# At1g55265 Uncharacterized protein, Arabidopsis thaliana

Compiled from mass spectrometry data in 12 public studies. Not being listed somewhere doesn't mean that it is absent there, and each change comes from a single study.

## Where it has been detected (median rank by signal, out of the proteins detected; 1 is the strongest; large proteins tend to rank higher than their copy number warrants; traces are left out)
• seed  no. 1000 of 7800 (1 study)
• root  no. 2200 of 7100 (2 studies, 2000 to 2400)
• dry seed  no. 1600 of 2800 (1 study)
• seedling  no. 2400 of 5000 (3 studies, 2400 to 3300)
• whole plant  no. 5000 of 8500 (2 studies, 4300 to 5600)

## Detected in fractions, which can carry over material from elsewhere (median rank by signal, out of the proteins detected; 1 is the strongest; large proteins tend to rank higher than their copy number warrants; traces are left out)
• leaf apoplast, apoplastic fluid (Arabidopsis thaliana with Albugo candida)  no. 280 of 2000 (1 study)

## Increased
• pNHP1 line vs wild type, in leaves of 28-day-old Arabidopsis thaliana plants: 3.6-fold (n=3)
• gnat7 knockout vs wild type, in rosette leaves of 7-week-old Arabidopsis thaliana Col-0 plants grown in short days: 1.6-fold (n=4)
• nitrogen starvation vs control with nitrogen, in atg7 knockout, in Arabidopsis thaliana plants: 3-fold (n=4)
• nitrogen starvation vs control with nitrogen, in atg8 nine-gene mutant, in Arabidopsis thaliana plants: 3.7-fold (n=4)

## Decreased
• 10 mM KNO3 vs 1 mM KNO3, in anac mutant, in roots of 11-day-old Arabidopsis thaliana seedlings: 2-fold (n=3)
• 72 h white light vs 0 h (etiolated), in whole seedlings of Arabidopsis thaliana Col-0 grown 3 days in the dark: 2.3-fold (n=3)
• 96 h white light vs 0 h (etiolated), in whole seedlings of Arabidopsis thaliana Col-0 grown 3 days in the dark: 2.6-fold (n=3)